Title: Fibroblastic foci compared with adjacent alveoli in human idiopathic pulmonary fibrosis lung

Fibroblastic foci in idiopathic pulmonary fibrosis are clusters of myofibroblasts producing new extracellular matrix at the border between scar and normal-looking lung. Foci and nearby histologically normal alveoli were cut by laser capture microdissection from the same IPF lung sections and compared by label-free mass spectrometry, so each pair comes from one patient.

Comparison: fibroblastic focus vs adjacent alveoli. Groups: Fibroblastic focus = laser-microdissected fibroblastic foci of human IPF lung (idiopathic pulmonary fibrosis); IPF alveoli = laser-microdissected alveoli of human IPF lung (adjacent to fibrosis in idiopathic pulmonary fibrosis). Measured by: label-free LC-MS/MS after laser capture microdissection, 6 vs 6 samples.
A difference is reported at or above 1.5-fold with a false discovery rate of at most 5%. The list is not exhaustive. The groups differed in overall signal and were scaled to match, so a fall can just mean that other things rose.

Of 1479 proteins compared, 113 were higher and 109 lower in “Fibroblastic focus” than in “IPF alveoli”.

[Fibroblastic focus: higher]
symbol,protein,fold change,same direction in,q
TNC,Tenascin,110-fold,6/6,0.0004
POSTN,Periostin,24-fold,6/6,0.002
CNN1,Calponin-1,19-fold,6/6,0.0008
VCAN,Versican core protein,15-fold,6/6,0.0001
COL14A1,Collagen alpha-1(XIV) chain,11-fold,6/6,0.002
FLNC,Filamin-C,11-fold,5/6,0.01
COL12A1,Collagen alpha-1(XII) chain,9.6-fold,6/6,0.004
PTGIS,Prostacyclin synthase,9.5-fold,5/5,0.0005
ITIH1,Inter-alpha-trypsin inhibitor heavy chain H1,9.3-fold,6/6,0.002
COL5A1,Collagen alpha-1(V) chain,8.7-fold,6/6,0.04
AEBP1,Adipocyte enhancer-binding protein 1,8.7-fold,6/6,0.006
FBLN1,Fibulin-1,8.4-fold,6/6,0.0001
COL1A1,Collagen alpha-1(I) chain,8.3-fold,6/6,0.001
FN1,Fibronectin,8.1-fold,6/6,0.0001
FBLN2,Fibulin-2,8-fold,6/6,0.002
STS,Steryl-sulfatase,7.3-fold,4/4,0.0009
PTGFRN,Prostaglandin F2 receptor negative regulator,7-fold,5/5,0.002
TPM2,Tropomyosin beta chain,6.7-fold,6/6,0.007
CRTAP,Cartilage-associated protein,6.5-fold,4/4,0.004
COL3A1,Collagen alpha-1(III) chain,6.4-fold,6/6,0.007
PDLIM7,PDZ and LIM domain protein 7,6.1-fold,4/4,0.007
COL1A2,Collagen alpha-2(I) chain,5.8-fold,6/6,0.009
EFEMP2,EGF-containing fibulin-like extracellular matrix protein 2,5.5-fold,2/2,0.01
PALLD,Palladin,5.4-fold,5/5,0.0005
TAGLN,Transgelin,5.1-fold,6/6,0.001
FKBP10,Peptidyl-prolyl cis-trans isomerase FKBP10,5.1-fold,5/5,0.04
TGFBI,Transforming growth factor-beta-induced protein ig-h3,5.1-fold,6/6,0.0001
PDLIM3,PDZ and LIM domain protein 3,4.8-fold,5/5,0.03
SPON1,Spondin-1,4.8-fold,6/6,0.002
ITIH2,Inter-alpha-trypsin inhibitor heavy chain H2,4.7-fold,5/5,0.02
OGN,Mimecan,4.6-fold,6/6,0.002
CALD1,Caldesmon,4.5-fold,6/6,0.003
SGCD,Delta-sarcoglycan,4.2-fold,5/5,0.004
DBN1,Drebrin,4.1-fold,6/6,0.001
PDLIM4,PDZ and LIM domain protein 4,3.9-fold,5/5,0.01
CKAP4,Cytoskeleton-associated protein 4,3.8-fold,6/6,0.0001
PLOD1,"Procollagen-lysine,2-oxoglutarate 5-dioxygenase 1",3.7-fold,4/4,0.03
EMILIN1,EMILIN-1,3.7-fold,6/6,0.0006
LMOD1,Leiomodin-1,3.6-fold,5/5,0.01
DCN,Decorin,3.6-fold,6/6,0.01
ITGAV,Integrin alpha-V,3.5-fold,6/6,0.004
SERPINH1,Serpin H1,3.5-fold,6/6,0.0005
COL6A3,Collagen alpha-3(VI) chain,3.5-fold,6/6,0.0001
ALDH1B1,"Aldehyde dehydrogenase X, mitochondrial",3.4-fold,6/6,0.0009
LUM,Lumican,3.3-fold,6/6,0.002
MYL9,Myosin regulatory light polypeptide 9,3.3-fold,5/5,0.005
COL6A1,Collagen alpha-1(VI) chain,3.3-fold,6/6,0.003
C1QC,Complement C1q subcomponent subunit C,3.3-fold,5/5,0.004
BASP1,Brain acid soluble protein 1,3.2-fold,2/2,0.04
COL6A2,Collagen alpha-2(VI) chain,3.2-fold,6/6,0.0002
RAB23,Ras-related protein Rab-23,3.1-fold,4/4,0.02
ITGA5,Integrin alpha-5,3.1-fold,3/3,0.01
NNMT,Nicotinamide N-methyltransferase,3.1-fold,5/5,0.01
DPYSL3,Dihydropyrimidinase-related protein 3,3.1-fold,6/6,0.0004
COL15A1,Collagen alpha-1(XV) chain,3.1-fold,6/6,0.0009
KANK2,KN motif and ankyrin repeat domain-containing protein 2,3.1-fold,5/5,0.006
SERPINF1,Pigment epithelium-derived factor,3-fold,6/6,0.007
C1QB,Complement C1q subcomponent subunit B,2.9-fold,6/6,0.002
LGALS1,Galectin-1,2.9-fold,6/6,0.02
LTBP2,Latent-transforming growth factor beta-binding protein 2,2.9-fold,5/5,0.03
C1S,Complement C1s subcomponent,2.9-fold,5/5,0.007
ENTPD1,Ectonucleoside triphosphate diphosphohydrolase 1,2.8-fold,5/5,0.02
DPT,Dermatopontin,2.8-fold,6/6,0.03
CALU,Calumenin,2.8-fold,6/6,0.009
UGDH,UDP-glucose 6-dehydrogenase,2.8-fold,5/5,0.002
CFH,Complement factor H,2.8-fold,6/6,0.03
BAG2,BAG family molecular chaperone regulator 2,2.8-fold,4/4,0.04
PLXDC2,Plexin domain-containing protein 2,2.7-fold,3/3,0.02
FBN1,Fibrillin-1,2.7-fold,6/6,0.02
BGN,Biglycan,2.7-fold,6/6,0.01
TUBB2A/TUBB2B,Tubulin beta-2A chain,2.6-fold,5/5,0.007
LXN,Latexin,2.6-fold,4/4,0.04
SERPIND1,Heparin cofactor 2,2.6-fold,4/4,0.04
NID2,Nidogen-2,2.6-fold,6/6,0.04
IGHG3,Immunoglobulin heavy constant gamma 3,2.6-fold,4/4,0.03
HSPG2,Basement membrane-specific heparan sulfate proteoglycan core protein,2.5-fold,6/6,0.01
SNX9,Sorting nexin-9,2.5-fold,3/3,0.009
AGT,Angiotensinogen,2.4-fold,3/3,0.02
CNN3,Calponin-3,2.4-fold,5/6,0.05
ACTN1,Alpha-actinin-1,2.4-fold,6/6,0.01
LPP,Lipoma-preferred partner,2.3-fold,5/5,0.009
ALDH18A1,Delta-1-pyrroline-5-carboxylate synthase,2.3-fold,5/5,0.01
MRC2,C-type mannose receptor 2,2.3-fold,6/6,0.02
CPQ,Carboxypeptidase Q,2.2-fold,5/5,0.02
MYLK,"Myosin light chain kinase, smooth muscle",2.2-fold,6/6,0.01
SEPTIN11,Septin-11,2.2-fold,6/6,0.01
LRP1,Prolow-density lipoprotein receptor-related protein 1,2.1-fold,6/6,0.04
RRBP1,Ribosome-binding protein 1,2.1-fold,6/6,0.01
GPX3,Glutathione peroxidase 3,2.1-fold,4/4,0.04
NUDC,Nuclear migration protein nudC,2-fold,2/2,0.03
SEC23A,Protein transport protein Sec23A,2-fold,6/6,0.02
ENAH,Protein enabled homolog,1.9-fold,5/5,0.05
CAVIN3,Caveolae-associated protein 3,1.9-fold,6/6,0.02
TPM4,Tropomyosin alpha-4 chain,1.9-fold,5/6,0.02
LMNA,Prelamin-A/C,1.9-fold,6/6,0.05
PLIN3,Perilipin-3,1.8-fold,6/6,0.01
ARHGAP1,Rho GTPase-activating protein 1,1.8-fold,6/6,0.006
SEPTIN7,Septin-7,1.8-fold,6/6,0.002
FLNA,Filamin-A,1.8-fold,6/6,0.01
GARS1,Glycine--tRNA ligase,1.8-fold,4/4,0.02
PLG,Plasminogen,1.7-fold,5/5,0.04
SSR1,Translocon-associated protein subunit alpha,1.7-fold,5/5,0.01
ARF4,ADP-ribosylation factor 4,1.7-fold,6/6,0.007
TUBB6,Tubulin beta-6 chain,1.7-fold,6/6,0.01
PPIB,Peptidyl-prolyl cis-trans isomerase B,1.7-fold,6/6,0.02
FSCN1,Fascin,1.7-fold,6/6,0.03
CTTN,Src substrate cortactin,1.6-fold,5/5,0.05
SNTB2,Beta-2-syntrophin,1.6-fold,5/5,0.04
BZW1,eIF5-mimic protein 2,1.6-fold,4/4,0.04

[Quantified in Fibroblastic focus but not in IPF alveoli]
gene name,protein,replicates detected
CTHRC1,Collagen triple helix repeat-containing protein 1,5/6
RCN3,Reticulocalbin-3,5/6
MXRA5,Matrix-remodeling-associated protein 5,6/6
CRABP2,Cellular retinoic acid-binding protein 2,5/6

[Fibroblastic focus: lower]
gene,protein name,fold change,same direction in,q
ABCA3,Phospholipid-transporting ATPase ABCA3,43-fold,2/2,0.002
MAOA,Amine oxidase [flavin-containing] A,22-fold,4/4,0.0002
SFTPA1/SFTPA2,Pulmonary surfactant-associated protein A1,15-fold,6/6,0.007
PPL,Periplakin,12-fold,5/5,0.002
LAMA5,Laminin subunit alpha-5,9.7-fold,6/6,0.003
COL6A6,Collagen alpha-6(VI) chain,9.4-fold,3/3,0.003
CAVIN2,Caveolae-associated protein 2,9.3-fold,5/5,0.0009
SLC4A1,Band 3 anion transport protein,7.9-fold,5/5,0.02
LMO7,LIM domain only protein 7,7.6-fold,2/2,0.0006
WARS1,"Tryptophan--tRNA ligase, cytoplasmic",7-fold,6/6,0.0001
NHERF2,Na(+)/H(+) exchange regulatory cofactor NHE-RF2,6.8-fold,2/2,0.002
NAPSA,Napsin-A,6.7-fold,5/5,0.0009
LPCAT1,Lysophosphatidylcholine acyltransferase 1,6.5-fold,3/3,0.005
MYH14,Myosin-14,6.5-fold,6/6,0.0002
HPGD,15-hydroxyprostaglandin dehydrogenase [NAD(+)],6.2-fold,2/2,0.009
HSD17B4,Peroxisomal multifunctional enzyme type 2,5.9-fold,6/6,0.0002
HSPA12B,Heat shock 70 kDa protein 12B,5.7-fold,3/3,0.006
ANXA3,Annexin A3,5.7-fold,6/6,0.0004
SQOR,"Sulfide:quinone oxidoreductase, mitochondrial",4.9-fold,6/6,0.0008
TJP1,Tight junction protein 1,4.9-fold,4/4,0.01
HLA-DRA,"HLA class II histocompatibility antigen, DR alpha chain",4.7-fold,6/6,0.009
CYB5A,Cytochrome b5,4.7-fold,4/4,0.008
SARG,Specifically androgen-regulated gene protein,4.5-fold,2/2,0.02
CEACAM6,Cell adhesion molecule CEACAM6,4.5-fold,5/5,0.007
SPTB,"Spectrin beta chain, erythrocytic",4.3-fold,5/5,0.05
EVPL,Envoplakin,4.2-fold,4/4,0.02
MACF1,"Microtubule-actin cross-linking factor 1, isoforms 1/2/3/4/5",4.1-fold,5/5,0.0009
PALM2AKAP2,PALM2-AKAP2 fusion protein,4.1-fold,4/4,0.04
FASN,Fatty acid synthase,4-fold,6/6,0.002
CA2,Carbonic anhydrase 2,3.5-fold,5/5,0.01
POR,NADPH--cytochrome P450 reductase,3.4-fold,6/6,0.003
CAV1,Caveolin-1,3.4-fold,6/6,0.01
UQCRC2,"Cytochrome b-c1 complex subunit 2, mitochondrial",3.3-fold,6/6,0.004
SFTPB,Pulmonary surfactant-associated protein B,3.2-fold,5/5,0.008
FBP1,"Fructose-1,6-bisphosphatase 1",3.2-fold,6/6,0.007
CD74,HLA class II histocompatibility antigen gamma chain,3.2-fold,5/5,0.01
MYO1B,Unconventional myosin-Ib,3.1-fold,6/6,0.0009
DCXR,L-xylulose reductase,3.1-fold,6/6,0.0007
EHD1,EH domain-containing protein 1,3.1-fold,5/5,0.01
ALDH2,"Aldehyde dehydrogenase, mitochondrial",3-fold,6/6,0.01
KRT18,"Keratin, type I cytoskeletal 18",3-fold,6/6,0.04
EPHX1,Epoxide hydrolase 1,2.9-fold,6/6,0.007
STOM,Stomatin,2.9-fold,6/6,0.0005
HADH,"Hydroxyacyl-coenzyme A dehydrogenase, mitochondrial",2.9-fold,2/2,0.009
ICAM1,Intercellular adhesion molecule 1,2.9-fold,5/5,0.02
EHD2,EH domain-containing protein 2,2.8-fold,6/6,0.009
TCIRG1,V-type proton ATPase 116 kDa subunit a 3,2.8-fold,4/4,0.003
VWF,von Willebrand factor,2.8-fold,4/4,0.02
LAMB2,Laminin subunit beta-2,2.8-fold,5/5,0.03
DPP4,Dipeptidyl peptidase 4,2.7-fold,2/2,0.04
SELENBP1,Methanethiol oxidase,2.7-fold,6/6,0.004
ACAT1,"Acetyl-CoA acetyltransferase, mitochondrial",2.7-fold,6/6,0.004
RRAS,Ras-related protein R-Ras,2.7-fold,5/5,0.01
ERP29,Endoplasmic reticulum resident protein 29,2.7-fold,5/5,0.01
ACLY,ATP-citrate synthase,2.7-fold,6/6,0.01
HLA-A,"HLA class I histocompatibility antigen, A alpha chain",2.6-fold,5/6,0.04
ECI1,"Enoyl-CoA delta isomerase 1, mitochondrial",2.6-fold,3/3,0.04
ATP6V0A1,V-type proton ATPase 116 kDa subunit a 1,2.6-fold,4/4,0.01
SUCLG2,"Succinate--CoA ligase [GDP-forming] subunit beta, mitochondrial",2.5-fold,4/4,0.04
LGALS3BP,Galectin-3-binding protein,2.5-fold,5/5,0.01
H1-10,Histone H1.10,2.4-fold,3/3,0.02
RALA,Ras-related protein Ral-A,2.4-fold,4/4,0.007
GTF2I,General transcription factor II-I,2.4-fold,2/2,0.05
SLC25A24,Mitochondrial adenyl nucleotide antiporter SLC25A24,2.4-fold,4/4,0.04
CKB,Creatine kinase B-type,2.4-fold,5/5,0.009
PCYOX1,Prenylcysteine oxidase 1,2.4-fold,6/6,0.04
GPD1L,Glycerol-3-phosphate dehydrogenase 1-like protein,2.3-fold,2/2,0.01
ALDH3A2,Aldehyde dehydrogenase family 3 member A2,2.3-fold,4/4,0.001
F13A1,Coagulation factor XIII A chain,2.2-fold,6/6,0.01
MYO1F,Unconventional myosin-If,2.2-fold,2/2,0.04
CYB5R1,NADH-cytochrome b5 reductase 1,2.2-fold,5/5,0.01
LONP1,"Lon protease homolog, mitochondrial",2.2-fold,5/5,0.02
CYBB,NADPH oxidase 2,2.2-fold,3/3,0.01
EHD4,EH domain-containing protein 4,2.2-fold,6/6,0.01
SPTAN1,"Spectrin alpha chain, non-erythrocytic 1",2.1-fold,6/6,0.007
MYO1C,Unconventional myosin-Ic,2.1-fold,6/6,0.01
FLII,Protein flightless-1 homolog,2.1-fold,5/5,0.006
AK1,Adenylate kinase isoenzyme 1,2.1-fold,6/6,0.004
GLUD1/GLUD2,"Glutamate dehydrogenase 1, mitochondrial",2.1-fold,6/6,0.01
TPPP3,Tubulin polymerization-promoting protein family member 3,2.1-fold,5/5,0.04
LTA4H,Leukotriene A-4 hydrolase,2.1-fold,6/6,0.009
HLA-B,"HLA class I histocompatibility antigen, B alpha chain",2.1-fold,5/5,0.02
SPTBN1,"Spectrin beta chain, non-erythrocytic 1",2.1-fold,6/6,0.007
ALOX5,Polyunsaturated fatty acid 5-lipoxygenase,2.1-fold,3/3,0.01
DHRS7,Dehydrogenase/reductase SDR family member 7,2-fold,4/4,0.01
SLC25A11,Mitochondrial 2-oxoglutarate/malate carrier protein,2-fold,6/6,0.01
CNDP2,Cytosolic non-specific dipeptidase,2-fold,6/6,0.003
IMMT,MICOS complex subunit MIC60,2-fold,6/6,0.03
ITGB2,Integrin beta-2,1.9-fold,6/6,0.02
PACSIN2,Protein kinase C and casein kinase substrate in neurons protein 2,1.9-fold,5/5,0.01
ECH1,"Delta(3,5)-Delta(2,4)-dienoyl-CoA isomerase, mitochondrial",1.9-fold,6/6,0.04
SACM1L,Phosphatidylinositol-3-phosphatase SAC1,1.9-fold,4/4,0.01
AK2,"Adenylate kinase 2, mitochondrial",1.9-fold,5/5,0.04
ATP1A1,Sodium/potassium-transporting ATPase subunit alpha-1,1.9-fold,6/6,0.02
ETFB,Electron transfer flavoprotein subunit beta,1.9-fold,6/6,0.04
EZR,Ezrin,1.9-fold,6/6,0.03
SYNGR2,Synaptogyrin-2,1.9-fold,4/4,0.05
PRDX5,"Peroxiredoxin-5, mitochondrial",1.8-fold,6/6,0.01
CRYZ,Quinone oxidoreductase,1.8-fold,6/6,0.006
CTNND1,Catenin delta-1,1.8-fold,6/6,0.02
OGDH,2-oxoglutarate dehydrogenase complex component E1,1.8-fold,5/5,0.01
TUFM,"Elongation factor Tu, mitochondrial",1.8-fold,6/6,0.02
TKT,Transketolase,1.7-fold,6/6,0.03
FERMT3,Fermitin family homolog 3,1.7-fold,6/6,0.01
QDPR,Dihydropteridine reductase,1.7-fold,4/4,0.04
MVP,Major vault protein,1.6-fold,6/6,0.01
ATP5PB,"ATP synthase peripheral stalk subunit b, mitochondrial",1.5-fold,6/6,0.03
MSN,Moesin,1.5-fold,6/6,0.02
NAPA,Alpha-soluble NSF attachment protein,1.5-fold,6/6,0.01

Foci are richer in matrix and matricellular proteins (tenascin-C, periostin, versican, collagens I, III, V, XII and XIV, fibulins) and in collagen-processing proteins such as CRTAP and FKBP10, alongside contractile proteins like calponin-1 and transgelin. The lower side holds alveolar epithelial proteins (ABCA3, surfactant protein A, napsin A, LPCAT1), so much of the contrast reflects a change in cell types rather than regulation within cells. Erythrocyte proteins such as band 3 and erythrocytic spectrin are also lower, reflecting less blood in the foci than in the capillary-rich alveoli.